**XP_015138332.1 (cullin-associated NEDD8-dissociated protein 1) in Gallus gallus**

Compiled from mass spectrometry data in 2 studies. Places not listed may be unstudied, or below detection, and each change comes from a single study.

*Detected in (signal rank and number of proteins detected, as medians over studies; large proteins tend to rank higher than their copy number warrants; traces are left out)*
DF-1 cells [no. 210 of 2800 (1 study)]
DF-1 cells (Gallus gallus with Infectious bursal disease virus) [no. 260 of 2900 (1 study)]
egg tooth [no. 250 of 1400 (1 study)]
upper beak epithelium [no. 260 of 1500 (1 study)]